# Trypanosoma cruzi Succinate dehydrogenase subunit (C4B63_42g78) [A0A2V2V7X3]

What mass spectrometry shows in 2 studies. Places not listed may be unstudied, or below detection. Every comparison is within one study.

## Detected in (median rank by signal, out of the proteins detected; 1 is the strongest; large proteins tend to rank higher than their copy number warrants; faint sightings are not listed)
cultured cells (Trypanosoma cruzi with Rattus norvegicus)	rank 850 of 3100 (1 study)
trypomastigotes	rank 760 of 2300 (1 study)
cultured cells	rank 940 of 3200 (1 study)

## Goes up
metacyclic trypomastigotes vs epimastigotes [Trypanosoma cruzi Sylvio X10 metacyclic trypomastigotes purified from culture vs Trypanosoma cruzi Sylvio X10 epimastigotes from axenic culture]: 1.5× (n=4)